# SNX6, Sorting nexin, Equus caballus [A0A9L0TTN2]

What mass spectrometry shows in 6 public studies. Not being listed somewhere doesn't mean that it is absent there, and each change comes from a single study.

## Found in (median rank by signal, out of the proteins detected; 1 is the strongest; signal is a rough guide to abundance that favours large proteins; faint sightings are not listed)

synovial fluid	#150 of 670 (1 study)
myofibroblasts	#780 of 3200 (1 study)
right ventricle	#1700 of 4600 (1 study)
right atrium	#1800 of 4800 (1 study)
endometrium	#1200 of 2000 (1 study)
left ventricle	#1900 of 4500 (1 study)
left atrium	#1700 of 3500 (2 studies, 1600 to 1800)
superficial digital flexor tendon	#1900 of 4600 (1 study)
common digital extensor tendon	#1900 of 3800 (1 study)
deep digital flexor tendon	#2200 of 3900 (1 study)